## PF3D7_0405100 Protein transport protein Sec24B, putative in Plasmodium falciparum

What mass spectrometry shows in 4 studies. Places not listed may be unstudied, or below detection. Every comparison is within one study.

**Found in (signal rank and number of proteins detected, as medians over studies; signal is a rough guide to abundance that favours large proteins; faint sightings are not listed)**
  cultured cells (Plasmodium falciparum with Homo sapiens)  no. 920 of 2600 (1 study)
  cultured cells  no. 1800 of 3800 (2 studies, 1500 to 2100)
  gametocytes  no. 2000 of 4300 (1 study)
  asexual blood stage (Plasmodium falciparum with Homo sapiens)  no. 2500 of 5900 (1 study)

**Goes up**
  DPL deletion vs wild type, day 9, in Plasmodium falciparum IGP2 gametocytes in cultured human red blood cells: 1.5x (n=4)